SHC1, SHC-transforming protein 1 in Sus scrofa

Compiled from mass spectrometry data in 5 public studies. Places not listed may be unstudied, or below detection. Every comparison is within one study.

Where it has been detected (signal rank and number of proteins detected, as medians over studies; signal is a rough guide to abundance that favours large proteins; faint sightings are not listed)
* anterior pituitary cells; #2200 of 6400 (1 study)
* pancreatic ductal organoids; #3600 of 8300 (1 study)
* liver; #3100 of 5600 (1 study)
* left ventricle; #3300 of 5000 (1 study)
* right ventricle; #3400 of 5000 (1 study)
* pancreas; #4200 of 6900 (1 study)